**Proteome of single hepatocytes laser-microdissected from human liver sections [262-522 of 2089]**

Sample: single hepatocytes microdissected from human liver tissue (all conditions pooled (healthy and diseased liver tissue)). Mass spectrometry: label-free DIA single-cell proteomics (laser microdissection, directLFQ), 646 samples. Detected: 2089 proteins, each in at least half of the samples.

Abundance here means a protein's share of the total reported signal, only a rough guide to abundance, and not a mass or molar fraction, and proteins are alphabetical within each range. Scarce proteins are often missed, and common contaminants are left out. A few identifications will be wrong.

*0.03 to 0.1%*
  A1CF APOBEC1 complementation factor
  ACAD11 Acyl-CoA dehydrogenase family member 11
  ACADVL Very long-chain specific acyl-CoA dehydrogenase, mitochondrial
  ACAT2 Acetyl-CoA acetyltransferase, cytosolic
  ACO1 Cytoplasmic aconitate hydratase
  ACO2 Aconitate hydratase, mitochondrial
  ACOT13 Acyl-coenzyme A thioesterase 13
  ACSL5 Long-chain-fatty-acid--CoA ligase 5
  ACSM3 Acyl-coenzyme A synthetase ACSM3, mitochondrial
  ACTN1 Alpha-actinin-1
  ACY1 Aminoacylase-1
  AGL Glycogen debranching enzyme
  AGMAT Guanidino acid hydrolase, mitochondrial
  AGXT2 Alanine--glyoxylate aminotransferase 2, mitochondrial
  AHCY Adenosylhomocysteinase
  AK4 Adenylate kinase 4, mitochondrial
  AKR1A1 Aldo-keto reductase family 1 member A1
  AKR7A2 Aflatoxin B1 aldehyde reductase member 2
  ALDH8A1 2-aminomuconic semialdehyde dehydrogenase
  AMACR Alpha-methylacyl-CoA racemase
  ANXA4 Annexin A4
  ANXA5 Annexin A5
  APOD Apolipoprotein D
  APOE Apolipoprotein E
  APRT Adenine phosphoribosyltransferase
  ARPC3 Actin-related protein 2/3 complex subunit 3
  ASPDH Aspartate dehydrogenase domain-containing protein
  ATP1A1 Sodium/potassium-transporting ATPase subunit alpha-1
  ATP5F1D ATP synthase F(1) complex subunit delta, mitochondrial
  ATP5MG ATP synthase F(0) complex subunit g, mitochondrial
  ATP5PB ATP synthase peripheral stalk subunit b, mitochondrial
  BAAT Bile acid-CoA:amino acid N-acyltransferase
  BCAP31 B-cell receptor-associated protein 31
  BCKDHA 2-oxoisovalerate dehydrogenase subunit alpha, mitochondrial
  BLVRB Flavin reductase (NADPH)
  BPHL Serine hydrolase BPHL
  C3 Complement C3
  CALM1/CALM2/CALM3 Calmodulin-1
  CANX Calnexin
  CBR1 Carbonyl reductase [NADPH] 1
  CBR4 3-oxoacyl-[acyl-carrier-protein] reductase
  CCT3 T-complex protein 1 subunit gamma
  CES2 Cocaine esterase
  CFL1 Cofilin-1
  CLTC Clathrin heavy chain 1
  CMPK1 UMP-CMP kinase
  COL6A1 Collagen alpha-1(VI) chain
  COL6A2 Collagen alpha-2(VI) chain
  COL6A3 Collagen alpha-3(VI) chain
  COPA Coatomer subunit alpha
  COX4I1 Cytochrome c oxidase subunit 4 isoform 1, mitochondrial
  COX7A2 Cytochrome c oxidase subunit 7A2, mitochondrial
  CPT2 Carnitine O-palmitoyltransferase 2, mitochondrial
  CRYL1 Lambda-crystallin homolog
  CS Citrate synthase, mitochondrial
  CST6 Cystatin-M
  CTH Cystathionine gamma-lyase
  CYB5B Cytochrome b5 type B
  CYB5R3 NADH-cytochrome b5 reductase 3
  CYCS Cytochrome c
  CYP27A1 Sterol 26-hydroxylase, mitochondrial
  CYP2D6 Cytochrome P450 2D6
  CYP4F2 Cytochrome P450 4F2
  CYP8B1 7-alpha-hydroxycholest-4-en-3-one 12-alpha-hydroxylase
  DDOST Dolichyl-diphosphooligosaccharide--protein glycosyltransferase 48 kDa subunit
  DDX17 Probable ATP-dependent RNA helicase DDX17
  DDX39B Spliceosome RNA helicase DDX39B
  DECR2 Peroxisomal 2,4-dienoyl-CoA reductase [(3E)-enoyl-CoA-producing]
  DHCR7 7-dehydrocholesterol reductase
  DHRS4 Dehydrogenase/reductase SDR family member 4
  DIDO1 Death-inducer obliterator 1
  DLD Dihydrolipoyl dehydrogenase, mitochondrial
  DMGDH Dimethylglycine dehydrogenase, mitochondrial
  EBP 3-beta-hydroxysteroid-Delta(8),Delta(7)-isomerase
  ECI2 Enoyl-CoA delta isomerase 2
  EEF1B2 Elongation factor 1-beta
  EEF1D Elongation factor 1-delta
  EIF2S1 Eukaryotic translation initiation factor 2 subunit 1
  EIF4A2 Eukaryotic initiation factor 4A-II
  ERLIN2 Erlin-2
  ERP44 Endoplasmic reticulum resident protein 44
  ESD S-formylglutathione hydrolase
  ETFA Electron transfer flavoprotein subunit alpha, mitochondrial
  EZR Ezrin
  FAH Fumarylacetoacetase
  FAHD1 Oxaloacetate tautomerase FAHD1, mitochondrial
  FAHD2A Oxaloacetate tautomerase FAHD2A, mitochondrial
  FGA Fibrinogen alpha chain
  FGB Fibrinogen beta chain
  FGG Fibrinogen gamma chain
  FLNB Filamin-B
  FMO5 Flavin-containing monooxygenase 5
  FTH1 Ferritin heavy chain
  FUS RNA-binding protein FUS
  GCHFR GTP cyclohydrolase 1 feedback regulatory protein
  GDI2 Rab GDP dissociation inhibitor beta
  GNAI2 Guanine nucleotide-binding protein G(i) subunit alpha-2
  GNB1 Guanine nucleotide-binding protein G(I)/G(S)/G(T) subunit beta-1
  GNMT Glycine N-methyltransferase
  GOT1 Aspartate aminotransferase, cytoplasmic
  GPD1 Glycerol-3-phosphate dehydrogenase [NAD(+)], cytoplasmic
  GSTM1 Glutathione S-transferase Mu 1
  GYS2 Glycogen [starch] synthase, liver
  H1-0 Histone H1.0
  H3-7 Histone H3-7
  H6PD GDH/6PGL endoplasmic bifunctional protein
  HDLBP Vigilin
  HEBP1 Heme-binding protein 1
  HIBADH 3-hydroxyisobutyrate dehydrogenase, mitochondrial
  HIBCH 3-hydroxyisobutyryl-CoA hydrolase, mitochondrial
  HINT2 Adenosine 5'-monophosphoramidase HINT2
  HNRNPK Heterogeneous nuclear ribonucleoprotein K
  HNRNPM Heterogeneous nuclear ribonucleoprotein M
  HNRNPR Heterogeneous nuclear ribonucleoprotein R
  HNRNPU Heterogeneous nuclear ribonucleoprotein U
  HPGD 15-hydroxyprostaglandin dehydrogenase [NAD(+)]
  HSDL2 Hydroxysteroid dehydrogenase-like protein 2
  HYOU1 Hypoxia up-regulated protein 1
  IQGAP2 Ras GTPase-activating-like protein IQGAP2
  ISOC1 Isochorismatase domain-containing protein 1
  KHK Ketohexokinase
  LAP3 Cytosol aminopeptidase
  LASP1 LIM and SH3 domain protein 1
  LHPP Phospholysine phosphohistidine inorganic pyrophosphate phosphatase
  LMAN2 Vesicular integral-membrane protein VIP36
  LONP1 Lon protease homolog, mitochondrial
  LRRC59 Leucine-rich repeat-containing protein 59
  LYPLA1 Acyl-protein thioesterase 1
  LYZ Lysozyme C
  MAOB Amine oxidase [flavin-containing] B
  MCCC2 Methylcrotonoyl-CoA carboxylase beta chain, mitochondrial
  MCEE Methylmalonyl-CoA epimerase, mitochondrial
  MMAB Corrinoid adenosyltransferase MMAB
  MOGS Mannosyl-oligosaccharide glucosidase
  MSN Moesin
  MT-CO2 Cytochrome c oxidase subunit 2
  MTCH2 Mitochondrial carrier homolog 2
  MTHFS 5-formyltetrahydrofolate cyclo-ligase
  MYH9 Myosin-9
  MYL12B/MYL12A Myosin regulatory light chain 12B
  NAMPT Nicotinamide phosphoribosyltransferase
  NAPRT Nicotinate phosphoribosyltransferase
  NCL Nucleolin
  NDRG2 Protein NDRG2
  NDUFA4 Cytochrome c oxidase subunit NDUFA4
  NDUFS3 NADH dehydrogenase [ubiquinone] iron-sulfur protein 3, mitochondrial
  NDUFV2 NADH dehydrogenase [ubiquinone] flavoprotein 2, mitochondrial
  NME1 Nucleoside diphosphate kinase A
  NONO Non-POU domain-containing octamer-binding protein
  NPM1 Nucleophosmin
  OGDH 2-oxoglutarate dehydrogenase complex component E1
  PABPC1 Polyadenylate-binding protein 1
  PAICS Bifunctional phosphoribosylaminoimidazole carboxylase/phosphoribosylaminoimidazole succinocarboxamide synthetase
  PCBP1 Poly(rC)-binding protein 1
  PCBP2 Poly(rC)-binding protein 2
  PCCA Propionyl-CoA carboxylase alpha chain, mitochondrial
  PCCB Propionyl-CoA carboxylase beta chain, mitochondrial
  PGD 6-phosphogluconate dehydrogenase, decarboxylating
  PGRMC2 Membrane-associated progesterone receptor component 2
  PHYH Phytanoyl-CoA dioxygenase, peroxisomal
  PLCH1 1-phosphatidylinositol 4,5-bisphosphate phosphodiesterase eta-1
  PLEC Plectin
  PON1 Serum paraoxonase/arylesterase 1
  PON3 Serum paraoxonase/lactonase 3
  PPA2 Inorganic pyrophosphatase 2, mitochondrial
  PRDX2 Peroxiredoxin-2
  PRDX5 Peroxiredoxin-5, mitochondrial
  PRKCSH Glucosidase 2 subunit beta
  PSMA1 Proteasome subunit alpha type-1
  PSMA7 Proteasome subunit alpha type-7
  PSMB1 Proteasome subunit beta type-1
  PTGR1 Prostaglandin reductase 1
  PXMP2 Peroxisomal membrane protein 2
  QDPR Dihydropteridine reductase
  RAB10 Ras-related protein Rab-10
  RAB7A Ras-related protein Rab-7a
  RACK1 Small ribosomal subunit protein RACK1
  RAN GTP-binding nuclear protein Ran
  RAP1B/RAP1A Ras-related protein Rap-1b
  RBMXL1 RNA binding motif protein, X-linked-like-1
  RDH11 Retinol dehydrogenase 11
  RDH16 Retinol dehydrogenase 16
  RIDA 2-iminobutanoate/2-iminopropanoate deaminase
  RNH1 Ribonuclease inhibitor
  RPL10A Large ribosomal subunit protein uL1
  RPL13A Large ribosomal subunit protein uL13
  RPL14 Large ribosomal subunit protein eL14
  RPL15 Large ribosomal subunit protein eL15
  RPL22 Large ribosomal subunit protein eL22
  RPL23 Large ribosomal subunit protein uL14
  RPL26/RPL26L1 Large ribosomal subunit protein uL24
  RPL34 Large ribosomal subunit protein eL34
  RPL35 Large ribosomal subunit protein uL29
  RPL7 Large ribosomal subunit protein uL30
  RPL8 Large ribosomal subunit protein uL2
  RPL9 Large ribosomal subunit protein uL6
  RPLP0 Large ribosomal subunit protein uL10
  RPS10 Small ribosomal subunit protein eS10
  RPS16 Small ribosomal subunit protein uS9
  RPS19 Small ribosomal subunit protein eS19
  RPS2 Small ribosomal subunit protein uS5
  RPS28 Small ribosomal subunit protein eS28
  RPS3 Small ribosomal subunit protein uS3
  RPS3A Small ribosomal subunit protein eS1
  RPS4X Small ribosomal subunit protein eS4, X isoform
  RPSA Small ribosomal subunit protein uS2
  RRBP1 Ribosome-binding protein 1
  SAR1A Small COPII coat GTPase SAR1A
  SARDH Sarcosine dehydrogenase, mitochondrial
  SCARB2 Lysosome membrane protein 2
  SCCPDH Saccharopine dehydrogenase-like oxidoreductase
  SDHA Succinate dehydrogenase [ubiquinone] flavoprotein subunit, mitochondrial
  SEC22B Vesicle-trafficking protein SEC22b
  SEC61B Protein transport protein Sec61 subunit beta
  SERPINA1 Alpha-1-antitrypsin
  SLC25A1 Tricarboxylate transport protein, mitochondrial
  SND1 Staphylococcal nuclease domain-containing protein 1
  SOD1 Superoxide dismutase [Cu-Zn]
  SPRYD4 SPRY domain-containing protein 4
  SPTAN1 Spectrin alpha chain, non-erythrocytic 1
  SPTBN1 Spectrin beta chain, non-erythrocytic 1
  SRSF7 Serine/arginine-rich splicing factor 7
  SSBP1 Single-stranded DNA-binding protein, mitochondrial
  SSR1 Translocon-associated protein subunit alpha
  SSR4 Translocon-associated protein subunit delta
  ST13/ST13P4 Hsc70-interacting protein
  STIP1 Stress-induced-phosphoprotein 1
  SUB1 Activated RNA polymerase II transcriptional coactivator p15
  SUCLG1 Succinate--CoA ligase [ADP/GDP-forming] subunit alpha, mitochondrial
  TCP1 T-complex protein 1 subunit alpha
  TF Serotransferrin
  TKT Transketolase
  TMED10 Transmembrane emp24 domain-containing protein 10
  TMED5 Transmembrane emp24 domain-containing protein 5
  TMED9 Transmembrane emp24 domain-containing protein 9
  TMEM109 Voltage-gated monoatomic cation channel TMEM109
  TPI1 Triosephosphate isomerase
  TPM3 Tropomyosin alpha-3 chain
  TPM4 Tropomyosin alpha-4 chain
  TRAP1 Heat shock protein 75 kDa, mitochondrial
  TUBA4A Tubulin alpha-4A chain
  TUBB2A Tubulin beta-2A chain
  TXNDC5 Thioredoxin domain-containing protein 5
  UFM1 Ubiquitin-fold modifier 1
  UGT1A1 UDP-glucuronosyltransferase 1A1
  UGT1A6 UDP-glucuronosyltransferase 1A6
  UGT1A9 UDP-glucuronosyltransferase 1A9
  UPB1 Beta-ureidopropionase
  UQCRFS1 Cytochrome b-c1 complex subunit Rieske, mitochondrial
  UROC1 Urocanate hydratase
  USP24 Ubiquitin carboxyl-terminal hydrolase 24
  VCP Transitional endoplasmic reticulum ATPase
  VDAC1 Non-selective voltage-gated ion channel VDAC1
  VIM Vimentin
  WDR1 WD repeat-containing protein 1
  XRCC5 X-ray repair cross-complementing protein 5
  XRCC6 X-ray repair cross-complementing protein 6
  YWHAB 14-3-3 protein beta/alpha
  YWHAE 14-3-3 protein epsilon
  YWHAG 14-3-3 protein gamma
  YWHAZ 14-3-3 protein zeta/delta